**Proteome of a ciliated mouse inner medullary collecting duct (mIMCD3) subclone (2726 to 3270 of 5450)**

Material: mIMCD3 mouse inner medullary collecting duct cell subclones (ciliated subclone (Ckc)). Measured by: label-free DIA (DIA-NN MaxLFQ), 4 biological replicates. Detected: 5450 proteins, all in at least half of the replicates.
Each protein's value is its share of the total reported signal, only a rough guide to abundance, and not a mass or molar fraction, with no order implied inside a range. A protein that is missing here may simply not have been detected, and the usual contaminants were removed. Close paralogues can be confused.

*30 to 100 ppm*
- AP2-associated protein kinase 1 (Aak1)
- Iron-sulfur clusters transporter ABCB7, mitochondrial (Abcb7)
- Broad substrate specificity ATP-binding cassette transporter ABCG2 (Abcg2)
- Costars family protein ABRACL (Abracl)
- Activator of basal transcription 1 (Abt1)
- Arf-GAP with coiled-coil, ANK repeat and PH domain-containing protein 2 (Acap2)
- Peroxisomal acyl-coenzyme A oxidase 3 (Acox3)
- 2-aminoethanethiol dioxygenase (Ado)
- Actin filament-associated protein 1 (Afap1)
- ATPase family gene 2 protein homolog A (Afg2a)
- Protein argonaute-2 (Ago2)
- A-kinase anchor protein 9 (Akap9)
- Proline-rich AKT1 substrate 1 (Akt1s1)
- E3 ubiquitin-protein ligase AMFR (Amfr)
- Ankyrin repeat and SAM domain-containing protein 1A (Anks1a)
- Anoctamin-6 (Ano6)
- AP-1 complex subunit sigma-1A (Ap1s1)
- Amyloid-beta A4 precursor protein-binding family A member 3 (Apba3)
- Amyloid beta precursor protein binding family B member 2 (Apbb2)
- DNA dC->dU-editing enzyme APOBEC-3 (Apobec3)
- MICOS complex subunit Mic27 (Apool)
- Rho guanine nucleotide exchange factor 18 (Arhgef18)
- Rho guanine nucleotide exchange factor 5 (Arhgef5)
- Activating signal cointegrator 1 complex subunit 1 (Ascc1)
- Autophagy protein 5 (Atg5)
- Ubiquitin-like modifier-activating enzyme ATG7 (Atg7)
- V-type proton ATPase 116 kDa subunit a 1 (Atp6v0a1)
- Transcriptional regulator ATRX (Atrx)
- Aurora kinase B (Aurkb)
- Beta-1,4-N-acetylgalactosaminyltransferase 3 (B4galnt3)
- BRISC and BRCA1-A complex member 1 (Babam1)
- Bcl2-associated agonist of cell death (Bad)
- BAG family molecular chaperone regulator 3 (Bag3)
- BCLAF1 and THRAP3 family member 3 (Bclaf3)
- D-beta-hydroxybutyrate dehydrogenase, mitochondrial (Bdh1)
- Protein bicaudal C homolog 1 (Bicc1)
- Protein bicaudal D homolog 2 (Bicd2)
- Biogenesis of lysosome-related organelles complex 1 subunit 2 (Bloc1s2)
- BMP-2-inducible protein kinase (Bmp2k)
- BLOC-1-related complex subunit 6 (Borcs6)
- BRI3-binding protein (Bri3bp)
- Protein BRICK1 (Brk1)
- Bromodomain and WD repeat-containing protein 1 (Brwd1)
- Histone-arginine methyltransferase CARM1 (Carm1)
- Protein CASC3 (Casc3)
- Caspase-7 (Casp7)
- Core-binding factor subunit beta (Cbfb)
- E3 ubiquitin-protein ligase CBL (Cbl)
- Coiled-coil domain-containing protein 127 (Ccdc127)
- Coiled-coil domain-containing protein 43 (Ccdc43)
- Coiled-coil domain-containing protein 86 (Ccdc86)
- Cyclin-H (Ccnh)
- Cyclin-Y (Ccny)
- Copper chaperone for superoxide dismutase (Ccs)
- CD2 antigen cytoplasmic tail-binding protein 2 (Cd2bp2)
- Cadherin-2 (Cdh2)
- Cyclin-dependent kinase 17 (Cdk17)
- Cyclin-dependent kinase 18 (Cdk18)
- Cyclin-dependent kinase 2 (Cdk2)
- Cyclin-dependent kinase 9 (Cdk9)
- CCAAT/enhancer-binding protein zeta (Cebpz)
- Centromere protein P (Cenpp)
- Centrin-2 (Cetn2)
- Small ribosomal subunit protein mS37 (Chchd1)
- Serine/threonine-protein kinase Chk2 (Chek2)
- Charged multivesicular body protein 2b (Chmp2b)
- Charged multivesicular body protein 4c (Chmp4c)
- Charged multivesicular body protein 6 (Chmp6)
- Chromosome transmission fidelity protein 18 homolog (Chtf18)
- Probable cytosolic iron-sulfur protein assembly protein CIAO1 (Ciao1)
- Anamorsin (Ciapin1)
- Corepressor interacting with RBPJ 1 (Cir1)
- CDGSH iron-sulfur domain-containing protein 1 (Cisd1)
- CLIP-associating protein 2 (Clasp2)
- H(+)/Cl(-) exchange transporter 7 (Clcn7)
- COX assembly mitochondrial protein homolog (Cmc1)
- CCR4-NOT transcription complex subunit 3 (Cnot3)
- Cytochrome c oxidase assembly factor 7 (Coa7)
- Conserved oligomeric Golgi complex subunit 4 (Cog4)
- Conserved oligomeric Golgi complex subunit 7 (Cog7)
- COMM domain-containing protein 10 (Commd10)
- COMM domain-containing protein 7 (Commd7)
- Coronin-7 (Coro7)
- Cytochrome c oxidase assembly protein COX19 (Cox19)
- Protein disulfide isomerase Creld1 (Creld1)
- Cytokine receptor-like factor 3 (Crlf3)
- Crooked neck-like protein 1 (Crnkl1)
- Casein kinase I isoform alpha (Csnk1a1)
- Casein kinase I isoform delta (Csnk1d)
- Cysteine and glycine-rich protein 2 (Csrp2)
- Cullin-4A (Cul4a)
- Cullin-5 (Cul5)
- Cullin-7 (Cul7)
- CWF19-like protein 1 (Cwf19l1)
- Cysteine-rich and transmembrane domain-containing protein 1 (Cystm1)
- mRNA-decapping enzyme 1A (Dcp1a)
- Probable ATP-dependent RNA helicase DDX10 (Ddx10)
- Decreased expression in renal and prostate cancer protein (Derpc)
- Deoxyhypusine synthase (Dhps)
- ATP-dependent DNA/RNA helicase DHX36 (Dhx36)
- ATP-dependent RNA helicase DHX8 (Dhx8)
- Dimethyladenosine transferase (Dimt1)
- Dedicator of cytokinesis protein 9 (Dock9)
- Ribonuclease 3 (Drosha)
- D-aminoacyl-tRNA deacylase 2 (Dtd2)
- Dymeclin (Dym)
- Dual specificity tyrosine-phosphorylation-regulated kinase 1A (Dyrk1a)
- Evolutionarily conserved signaling intermediate in Toll pathway, mitochondrial (Ecsit)
- Selenocysteine-specific elongation factor (Eefsec)
- Translation initiation factor eIF2B subunit alpha (Eif2b1)
- Eukaryotic translation initiation factor 2D (Eif2d)
- EARP and GARP complex-interacting protein 1 (Eipr1)
- Zinc phosphodiesterase ELAC protein 2 (Elac2)
- Elongator complex protein 4 (Elp4)
- Elongator complex protein 6 (Elp6)
- ER membrane protein complex subunit 10 (Emc10)
- Emerin (Emd)
- EGF domain-specific O-linked N-acetylglucosamine transferase (Eogt)
- Protein 4.1 (Epb41)
- Epsin-2 (Epn2)
- Epsin-3 (Epn3)
- Epidermal growth factor receptor substrate 15 (Eps15)
- Endoplasmic reticulum metallopeptidase 1 (Ermp1)
- ESF1 homolog (Esf1)
- Epithelial splicing regulatory protein 1 (Esrp1)
- Epithelial splicing regulatory protein 2 (Esrp2)
- Exocyst complex component 1 (Exoc1)
- Acyl-CoA 6-desaturase (Fads2)
- FAS-associated factor 2 (Faf2)
- Oxaloacetate tautomerase Fahd2a, mitochondrial (Fahd2a)
- Protein Noxp20 (Fam114a1)
- Constitutive coactivator of PPAR-gamma-like protein 1 (FAM120A)
- Protein FAM193A (Fam193a)
- Protein FAM32A (Fam32a)
- Fanconi anemia group I protein homolog (Fanci)
- Filamin-binding LIM protein 1 (Fblim1)
- F-box/WD repeat-containing protein 8 (Fbxw8)
- Adrenodoxin, mitochondrial (Fdx1)
- FHF complex subunit HOOK interacting protein 2A (Fhip2a)
- Flotillin-2 (Flot2)
- Formin-like protein 3 (Fmnl3)
- Forkhead box protein C1 (Foxc1)
- Protein FRA10AC1 homolog (Fra10ac1)
- Tyrosine-protein kinase Fyn (Fyn)
- UAP56-interacting factor (Fyttd1)
- GA-binding protein alpha chain (Gabpa)
- ADP-ribosylation factor-binding protein GGA1 (Gga1)
- DNA replication complex GINS protein SLD5 (Gins4)
- Glomulin (Glmn)
- Ganglioside GM2 activator (Gm2a)
- Guanine nucleotide-binding protein subunit alpha-13 (Gna13)
- Guanine nucleotide-binding protein G(I)/G(S)/G(O) subunit gamma-10 (Gng10)
- Golgin subfamily A member 5 (Golga5)
- Golgin subfamily A member 7 (Golga7)
- G patch domain-containing protein 8 (Gpatch8)
- Glycerol-3-phosphate dehydrogenase 1-like protein (Gpd1l)
- Growth factor receptor-bound protein 10 (Grb10)
- Progranulin (Grn)
- General transcription factor IIF subunit 1 (Gtf2f1)
- GTP-binding protein 1 (Gtpbp1)
- Hydroxyacylglutathione hydrolase, mitochondrial (Hagh)
- HBS1-like protein (Hbs1l)
- Holocytochrome c-type synthase (Hccs)
- Histone deacetylase 3 (Hdac3)
- Lymphocyte-specific helicase (Hells)
- 3'-5' exoribonuclease HELZ2 (Helz2)
- Signal peptide peptidase (Hm13)
- High mobility group nucleosome-binding domain-containing protein 5 (Hmgn5)
- Heme oxygenase 1 (Hmox1)
- Homer protein homolog 3 (Homer3)
- Protein Hook homolog 3 (Hook3)
- Hydroxysteroid dehydrogenase-like protein 2 (Hsdl2)
- Interferon-induced protein with tetratricopeptide repeats 2 (Ifit2)
- Interferon-induced transmembrane protein 3 (Ifitm3)
- Intraflagellar transport protein 25 homolog (Ift25)
- Inhibitor of nuclear factor kappa-B kinase subunit beta (Ikbkb)
- Integrator complex subunit 12 (Ints12)
- Integrator complex subunit 2 (Ints2)
- Integrator complex subunit 8 (Ints8)
- Integrator complex subunit 9 (Ints9)
- Importin-11 (Ipo11)
- Insulin receptor substrate 2 (Irs2)
- Iron-sulfur cluster assembly enzyme ISCU (Iscu)
- Isochorismatase domain-containing protein 1 (Isoc1)
- Pre-mRNA-splicing factor ISY1 homolog (Isy1)
- Intersectin-2 (Itsn2)
- Bifunctional arginine demethylase and lysyl-hydroxylase JMJD6 (Jmjd6)
- Histone acetyltransferase KAT7 (Kat7)
- Histone acetyltransferase KAT8 (Kat8)
- Lysine-specific demethylase 3B (Kdm3b)
- Kelch-like ECH-associated protein 1 (Keap1)
- Kinesin-like protein KIF23 (Kif23)
- Kelch-like protein 22 (Klhl22)
- Ragulator complex protein LAMTOR1 (Lamtor1)
- Glutathione S-transferase LANCL1 (Lancl1)
- Delta(14)-sterol reductase LBR (Lbr)
- Lysosomal acid lipase/cholesteryl ester hydrolase (Lipa)
- Lipoyl amidotransferase LIPT1, mitochondrial (Lipt1)
- Endoplasmic reticulum junction formation protein lunapark (Lnpk)
- Leucine-rich repeat and calponin homology domain-containing protein 4 (Lrch4)
- Leucine-rich repeat-containing protein 47 (Lrrc47)
- Volume-regulated anion channel subunit LRRC8C (Lrrc8c)
- Leucine-rich repeat flightless-interacting protein 2 (Lrrfip2)
- Protein LSM14 homolog A (Lsm14a)
- Microtubule-actin cross-linking factor 1, isoforms 1/2/3/4 (Macf1)
- E3 ubiquitin-protein transferase MAEA (Maea)
- Mannosyl-oligosaccharide 1,2-alpha-mannosidase IB (Man1a2)
- Endoplasmic reticulum mannosyl-oligosaccharide 1,2-alpha-mannosidase (Man1b1)
- Dual specificity mitogen-activated protein kinase kinase 3 (Map2k3)
- Dual specificity mitogen-activated protein kinase kinase 4 (Map2k4)
- Methionine--tRNA ligase, mitochondrial (Mars2)
- Mapk-regulated corepressor-interacting protein 1 (Mcrip1)
- Chromatin modification-related protein MEAF6 (Meaf6)
- Mediator of RNA polymerase II transcription subunit 10 (Med10)
- Mediator of RNA polymerase II transcription subunit 15 (Med15)
- Mediator of RNA polymerase II transcription subunit 16 (Med16)
- Mediator of RNA polymerase II transcription subunit 18 (Med18)
- Mediator of RNA polymerase II transcription subunit 19 (Med19)
- Mediator of RNA polymerase II transcription subunit 23 (Med23)
- Mediator of RNA polymerase II transcription subunit 8 (Med8)
- Hepatocyte growth factor receptor (Met)
- eEF1A lysine and N-terminal methyltransferase (Mettl13)
- 12S rRNA N(4)-cytidine methyltransferase METTL15 (Mettl15)
- Methyltransferase-like 26 (Mettl26)
- Mitofusin-1 (Mfn1)
- Alpha-1,6-mannosyl-glycoprotein 2-beta-N-acetylglucosaminyltransferase (Mgat2)
- MICOS complex subunit MIC13 (Micos13)
- Mitochondrial intermediate peptidase (Mipep)
- DNA mismatch repair protein Mlh1 (Mlh1)
- MMS19 nucleotide excision repair protein homolog (Mms19)
- Multiple PDZ domain protein (Mpdz)
- MORF4 family-associated protein 1 (Mrfap1)
- MRG/MORF4L-binding protein (Mrgbp)
- Large ribosomal subunit protein bL20m (Mrpl20)
- Large ribosomal subunit protein bL28m (Mrpl28)
- Large ribosomal subunit protein uL3m (Mrpl3)
- Large ribosomal subunit protein bL34m (Mrpl34)
- Large ribosomal subunit protein mL48 (Mrpl48)
- Large ribosomal subunit protein mL51 (Mrpl51)
- Large ribosomal subunit protein mL66 (Mrps18a)
- Small ribosomal subunit protein bS21m (Mrps21)
- Small ribosomal subunit protein mS31 (Mrps31)
- Small ribosomal subunit protein mS33 (Mrps33)
- RNA-binding protein Musashi homolog 2 (Msi2)
- Protein misato homolog 1 (Msto1)
- Metastasis-associated protein MTA3 (Mta3)
- Transcription termination factor 4, mitochondrial (Mterf4)
- Phosphatidylinositol-3,5-bisphosphate 3-phosphatase MTMR2 (Mtmr2)
- Mevalonate kinase (Mvk)
- Unconventional myosin-XVIIIa (Myo18a)
- N-alpha-acetyltransferase 30 (Naa30)
- N-alpha-acetyltransferase 40 (Naa40)
- Nucleus accumbens-associated protein 1 (Nacc1)
- Nibrin (Nbn)
- Condensin-2 complex subunit G2 (Ncapg2)
- Nuclear receptor corepressor 1 (Ncor1)
- Protein NDRG3 (Ndrg3)
- NADH dehydrogenase [ubiquinone] 1 alpha subcomplex subunit 12 (Ndufa12)
- NADH dehydrogenase [ubiquinone] 1 alpha subcomplex subunit 6 (Ndufa6)
- NADH dehydrogenase [ubiquinone] 1 beta subcomplex subunit 4 (Ndufb4)
- NADH dehydrogenase [ubiquinone] 1 beta subcomplex subunit 9 (Ndufb9)
- Adaptin ear-binding coat-associated protein 1 (Necap1)
- Omega-amidase NIT2 (Nit2)
- Nucleoside diphosphate kinase, mitochondrial (Nme4)
- Glycylpeptide N-tetradecanoyltransferase 2 (Nmt2)
- Nucleolar protein 8 (Nol8)
- Nitric oxide synthase-interacting protein (Nosip)
- Nephronectin (Npnt)
- Nuclear receptor subfamily 2 group F member 6 (Nr2f6)
- Nardilysin (Nrdc)
- Nuclear speckle splicing regulatory protein 1 (Nsrp1)
- 5-cytosine rRNA methyltransferase NSUN4 (Nsun4)
- 7-methylguanosine phosphate-specific 5'-nucleotidase (Nt5c3b)
- 5'-nucleotidase domain-containing protein 1 (Nt5dc1)
- NEDD8 ultimate buster 1 (Nub1)
- Cytosolic Fe-S cluster assembly factor NUBP1 (Nubp1)
- Diphosphoinositol polyphosphate phosphohydrolase 1 (Nudt3)
- Nucleolar and spindle-associated protein 1 (Nusap1)
- Oxysterol-binding protein-related protein 11 (Osbpl11)
- tRNA N6-adenosine threonylcarbamoyltransferase (Osgep)
- Oxidoreductase NAD-binding domain-containing protein 1 (Oxnad1)
- MLV-related proviral Env polyprotein (P10404)
- Proton-activated chloride channel (Pacc1)
- Protein kinase C and casein kinase II substrate protein 3 (Pacsin3)
- PALM2-AKAP2 fusion protein (Pakap)
- Partitioning defective 3 homolog (Pard3)
- Protein-L-isoaspartate(D-aspartate) O-methyltransferase (Pcmt1)
- Pericentrin (Pcnt)
- 2',5'-phosphodiesterase 12 (Pde12)
- [Pyruvate dehydrogenase (acetyl-transferring)] kinase isozyme 1, mitochondrial (Pdk1)
- PDZ and LIM domain protein 2 (Pdlim2)
- Astrocytic phosphoprotein PEA-15 (Pea15)
- Peroxisomal ATPase PEX1 (Pex1)
- Peroxisomal membrane protein 11B (Pex11b)
- Peroxisomal membrane protein PEX14 (Pex14)
- Peroxisomal biogenesis factor 19 (Pex19)
- Peroxisomal targeting signal 1 receptor (Pex5)
- Peroxisomal ATPase PEX6 (Pex6)
- Phosphoacetylglucosamine mutase (Pgm3)
- Membrane-associated progesterone receptor component 2 (Pgrmc2)
- CDP-diacylglycerol--glycerol-3-phosphate 3-phosphatidyltransferase, mitochondrial (Pgs1)
- Pleckstrin homology-like domain family B member 1 (Phldb1)
- Phosphatidylinositol 4-kinase type 2-alpha (Pi4k2a)
- Phosphatidylinositol 4-kinase type 2-beta (Pi4k2b)
- Lysosomal phospholipase A and acyltransferase (Pla2g15)
- Urokinase plasminogen activator surface receptor (Plaur)
- 1-phosphatidylinositol 4,5-bisphosphate phosphodiesterase delta-3 (Plcd3)
- Pleckstrin homology domain-containing family G member 3 (Plekhg3)
- Polyamine-modulated factor 1 (Pmf1)
- Arginine/serine-rich protein PNISR (Pnisr)
- Protein O-glucosyltransferase 3 (Poglut3)
- DNA polymerase alpha catalytic subunit (Pola1)
- DNA-directed RNA polymerase I subunit RPA1 (Polr1a)
- DNA-directed RNA polymerase I subunit RPA34 (Polr1g)
- DNA-directed RNA polymerases I, II, and III subunit RPABC3 (Polr2h)
- DNA-directed RNA polymerase III subunit RPC3 (Polr3c)
- Serum paraoxonase/lactonase 3 (Pon3)
- Liprin-beta-1 (Ppfibp1)
- Periphilin-1 (Pphln1)
- Nuclear inhibitor of protein phosphatase 1 (Ppp1r8)
- Neurabin-2 (Ppp1r9b)
- Serine/threonine-protein phosphatase 2A 56 kDa regulatory subunit epsilon isoform (Ppp2r5e)
- Palmitoyl-protein thioesterase 1 (Ppt1)
- Serine/threonine-protein kinase PRP4 homolog (Prp4k)
- Phosphoribosyl pyrophosphate synthase-associated protein 2 (Prpsap2)
- Protein PRRC2B (Prrc2b)
- PH and SEC7 domain-containing protein 3 (Psd3)
- PSME3-interacting protein (Psme3ip1)
- Proteasome assembly chaperone 4 (Psmg4)
- Pentatricopeptide repeat-containing protein 2, mitochondrial (Ptcd2)
- Prostaglandin reductase 2 (Ptgr2)
- Serine/threonine-protein phosphatase 2A activator (Ptpa)
- Tyrosine-protein phosphatase non-receptor type 1 (Ptpn1)
- Pumilio homolog 3 (Pum3)
- Transcriptional activator protein Pur-alpha (Pura)
- Paxillin (Pxn)
- UPF0461 protein C5orf24 homolog (Q80X32)
- Queuine tRNA-ribosyltransferase catalytic subunit 1 (Qtrt1)
- Ras-related protein Rab-12 (Rab12)
- Ras-related protein Rab-8A (Rab8a)
- Ras-related protein Rab-9A (Rab9a)
- Rab GTPase-activating protein 1 (Rabgap1)
- RAD51-associated protein 1 (Rad51ap1)
- Ral GTPase-activating protein subunit alpha-1 (Ralgapa1)
- Probable arginine--tRNA ligase, mitochondrial (Rars2)
- Retinoblastoma-binding protein 5 (Rbbp5)
- Probable RNA-binding protein 19 (Rbm19)
- RNA-binding protein 26 (Rbm26)
- RNA-binding protein 28 (Rbm28)
- Rabenosyn-5 (Rbsn)
- RCC1-like G exchanging factor-like protein (Rcc1l)
- RNA 3'-terminal phosphate cyclase-like protein (Rcl1)
- Reticulocalbin-1 (Rcn1)
- Retinol dehydrogenase 13 (Rdh13)
- Retinol dehydrogenase 14 (Rdh14)
- Ras and Rab interactor 3 (Rin3)
- Ribosomal oxygenase 1 (Riox1)
- Ribosomal oxygenase 2 (Riox2)
- Ribonuclease H2 subunit C (Rnaseh2c)
- E3 ubiquitin-protein ligase RNF213 (Rnf213)
- E3 ubiquitin-protein ligase BRE1B (Rnf40)
- Aminopeptidase RNPEPL1 (Rnpepl1)
- RNA polymerase II-associated protein 1 (Rpap1)
- Ribosome production factor 1 (Rpf1)
- Regulation of nuclear pre-mRNA domain-containing protein 2 (Rprd2)
- Ras-related GTP-binding protein C (Rragc)
- Ribosomal RNA-processing protein 7 homolog A (Rrp7a)
- Probable ribosome biogenesis protein RLP24 (Rsl24d1)
- Protein RUFY3 (Rufy3)
- Histone deacetylase complex subunit SAP130 (Sap130)
- SAP30-binding protein (Sap30bp)
- Small COPII coat GTPase SAR1B (Sar1b)
- SR-related and CTD-associated factor 4 (Scaf4)
- Saccharopine dehydrogenase-like oxidoreductase (Sccpdh)
- Sec1 family domain-containing protein 2 (Scfd2)
- Protein sel-1 homolog 1 (Sel1l)
- Sentrin-specific protease 3 (Senp3)
- Septin-5 (Septin5)
- SEC14 domain and spectrin repeat-containing protein 1 (Sestd1)
- Actin-histidine N-methyltransferase (Setd3)
- Sideroflexin-3 (Sfxn3)
- SLAIN motif-containing protein 2 (Slain2)
- Mitochondrial dicarboxylate carrier (Slc25a10)
- Mitochondrial glutamate carrier 1 (Slc25a22)
- Choline transporter-like protein 1 (Slc44a1)
- Choline transporter-like protein 2 (Slc44a2)
- Sodium- and chloride-dependent taurine transporter (Slc6a6)
- SAFB-like transcription modulator (Sltm)
- Pre-mRNA-splicing factor SLU7 (Slu7)
- Ribosome biogenesis protein SLX9 homolog (Slx9)
- Structural maintenance of chromosomes protein 6 (Smc6)
- Acid sphingomyelinase-like phosphodiesterase 3b (Smpdl3b)
- Spermine synthase (Sms)
- Sorting nexin-16 (Snx16)
- Sorting nexin-30 (Snx30)
- Sorting nexin-7 (Snx7)
- Signal peptidase complex subunit 2 (Spcs2)
- Protein sprouty homolog 1 (Spry1)
- Serine palmitoyltransferase 2 (Sptlc2)
- SLIT-ROBO Rho GTPase-activating protein 2 (Srgap2)
- Signal recognition particle 14 kDa protein (Srp14)
- SRSF protein kinase 2 (Srpk2)
- Protein phosphatase Slingshot homolog 3 (Ssh3)
- Cohesin subunit SA-1 (Stag1)
- Signal transducing adapter molecule 2 (Stam2)
- STAM-binding protein (Stambp)
- STING ER exit protein (Steep1)
- Serine/threonine-protein kinase 4 (Stk4)
- Syntaxin-17 (Stx17)
- Syntaxin-binding protein 1 (Stxbp1)
- Syntaxin-binding protein 4 (Stxbp4)
- Activated RNA polymerase II transcriptional coactivator p15 (Sub1)
- Formylglycine-generating enzyme (Sumf1)
- Supervillin (Svil)
- Nesprin-2 (Syne2)
- Synaptojanin-1 (Synj1)
- TGF-beta-activated kinase 1 and MAP3K7-binding protein 1 (Tab1)
- Transcription initiation factor TFIID subunit 7 (Taf7)
- Protein TANC1 (Tanc1)
- Serine/threonine-protein kinase TAO1 (Taok1)
- Protein TASOR (Tasor)
- Tax1-binding protein 1 homolog (Tax1bp1)
- CST complex subunit TEN1 (Ten1)
- Telomeric repeat-binding factor 2-interacting protein 1 (Terf2ip)
- Testis-expressed protein 30 (Tex30)
- Dimethyladenosine transferase 1, mitochondrial (Tfb1m)
- Transcription factor E3 (Tfe3)
- Tuftelin-interacting protein 11 (Tfip11)
- Threonine synthase-like 1 (Thnsl1)
- THO complex subunit 2 (Thoc2)
- Nucleolysin TIAR (Tial1)
- Voltage-gated monoatomic cation channel TMEM109 (Tmem109)
- TATA element modulatory factor (Tmf1)
- Tensin-3 (Tns3)
- Tonsoku-like protein (Tonsl)
- DNA topoisomerase 3-beta-1 (Top3b)
- Torsin-1B (Tor1b)
- Targeting protein for Xklp2 (Tpx2)
- Tumor necrosis factor receptor type 1-associated DEATH domain protein (Tradd)
- Trafficking protein particle complex subunit 1 (Trappc1)
- Trafficking protein particle complex subunit 6B (Trappc6b)
- Transcription intermediary factor 1-alpha (Trim24)
- E3 ubiquitin/ISG15 ligase TRIM25 (Trim25)
- Triple functional domain protein (Trio)
- TRIO and F-actin-binding protein (Triobp)
- Telomerase RNA component interacting RNase (Trir)
- Transformation/transcription domain-associated protein (Trrap)
- Tetratricopeptide repeat protein 27 (Ttc27)
- Transcription termination factor 1 (Ttf1)
- Gamma-tubulin complex component 2 (Tubgcp2)
- Gamma-tubulin complex component 3 (Tubgcp3)
- UDP-N-acetylhexosamine pyrophosphorylase (Uap1)
- (E3-independent) E2 ubiquitin-conjugating enzyme UBE2O (Ube2o)
- Ubiquitin-protein ligase E3C (Ube3c)
- Ubiquitin-like protein 7 (Ubl7)
- UBX domain-containing protein 6 (Ubxn6)
- Ubiquinol-cytochrome-c reductase complex assembly factor 3 (Uqcc3)
- Nucleolar pre-ribosomal-associated protein 1 (Urb1)
- Uroporphyrinogen decarboxylase (Urod)
- Ubiquitin carboxyl-terminal hydrolase 15 (Usp15)
- Ubiquitin carboxyl-terminal hydrolase 36 (Usp36)
- Ubiquitin carboxyl-terminal hydrolase 47 (Usp47)
- Ubiquitin carboxyl-terminal hydrolase 8 (Usp8)
- Small subunit processome component 20 homolog (Utp20)
- rRNA-processing protein UTP23 homolog (Utp23)
- U3 small nucleolar RNA-associated protein 25 homolog (Utp25)
- Vang-like protein 2 (Vangl2)
- Vasodilator-stimulated phosphoprotein (Vasp)
- Protein virilizer homolog (Virma)
- Intermembrane lipid transfer protein VPS13A (Vps13a)
- Vacuolar protein sorting-associated protein 18 homolog (Vps18)
- Vacuolar protein sorting-associated protein 37B (Vps37b)
- Serine/threonine-protein kinase VRK3 (Vrk3)
- Wings apart-like protein homolog (Wapl)
- WASH complex subunit 1 (Washc1)
- WASH complex subunit 5 (Washc5)
- WD repeat and HMG-box DNA-binding protein 1 (Wdhd1)
- WD repeat-containing protein 35 (Wdr35)
- WD repeat-containing protein 90 (Wdr90)
- Protein wntless homolog (Wls)
- WW domain-containing transcription regulator protein 1 (Wwtr1)
- DNA repair protein XRCC4 (Xrcc4)
- Protein YIF1B (Yif1b)
- Protein YIPF4 (Yipf4)
- ATP-dependent zinc metalloprotease YME1L1 (Yme1l1)
- Zinc finger CCCH domain-containing protein 4 (Zc3h4)
- Palmitoyltransferase ZDHHC13 (Zdhhc13)
- Cytoplasmic 60S subunit biogenesis factor ZNF622 (Znf622)
- Zinc-regulated GTPase metalloprotein activator 1 (Zng1)

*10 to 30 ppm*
- Actin-related protein 8 (Actr8)
- Anaphase-promoting complex subunit 7 (Anapc7)
- Serine/threonine-protein phosphatase 6 regulatory ankyrin repeat subunit B (Ankrd44)
- Breast cancer type 1 susceptibility protein homolog (Brca1)
- Coiled-coil and C2 domain-containing protein 1B (Cc2d1b)
- CD82 antigen (Cd82)
- Cordon-bleu protein-like 1 (Cobll1)
- Protein EFR3 homolog A (Efr3a)
- Elongator complex protein 3 (Elp3)
- Epoxide hydrolase 1 (Ephx1)
- Epsin-1 (Epn1)
- Exocyst complex component 3 (Exoc3)
- F-box/WD repeat-containing protein 11 (Fbxw11)
- FAD synthase (Flad1)
- Protein flightless-1 homolog (Flii)
- Ketosamine-3-kinase (Fn3krp)
- Fibronectin type III domain-containing protein 3B (Fndc3b)
- GDP-fucose protein O-fucosyltransferase 4 (Fut11)
- Galactocerebrosidase (Galc)
- Mannose-1-phosphate guanylyltransferase regulatory subunit alpha (Gmppa)
- Glutathione synthetase (Gss)
- HEAT repeat-containing protein 6 (Heatr6)
- HIRA-interacting protein 3 (Hirip3)
- Intraflagellar transport protein 22 homolog (Ift22)
- Immunoglobulin-binding protein 1 (Igbp1)
- Immunoglobulin superfamily member 8 (Igsf8)
- Laminin subunit gamma-2 (Lamc2)
- Microtubule-associated protein 4 (Map4)
- Mediator of RNA polymerase II transcription subunit 20 (Med20)
- Mediator of RNA polymerase II transcription subunit 25 (Med25)
- Mediator of RNA polymerase II transcription subunit 4 (Med4)
- Unconventional myosin-Vb (Myo5b)
- Nuclear factor of activated T-cells 5 (Nfat5)
- Neurogenic locus notch homolog protein 2 (Notch2)
- Iron-sulfur cluster transfer protein NUBPL (Nubpl)
- PAX-interacting protein 1 (Paxip1)
- Polyhomeotic-like protein 1 (Phc1)
- PHD finger protein 6 (Phf6)
- E3 ubiquitin-protein ligase RBBP6 (Rbbp6)
- Ribosomal protein S6 kinase beta-1 (Rps6kb1)
- Mitochondrial mRNA pseudouridine synthase Rpusd3 (Rpusd3)
- Splicing factor, arginine/serine-rich 19 (Scaf1)
- Signal peptidase complex catalytic subunit SEC11A (Sec11a)
- High affinity cationic amino acid transporter 1 (Slc7a1)
- Mothers against decapentaplegic homolog 3 (Smad3)
- Protein-lysine N-trimethyltransferase SMYD5 (Smyd5)
- Signal peptidase complex subunit 3 (Spcs3)
- Signal transducing adapter molecule 1 (Stam)
- Double-stranded RNA-binding protein Staufen homolog 2 (Stau2)
- Stonin-1 (Ston1)
- Spermatid perinuclear RNA-binding protein (Strbp)
- Syntaxin-5 (Stx5)
- Tubulin-specific chaperone C (Tbcc)
- Ubiquitin-conjugating enzyme E2 Q1 (Ube2q1)
- Upstream stimulatory factor 1 (Usf1)
- WD repeat-containing protein 7 (Wdr7)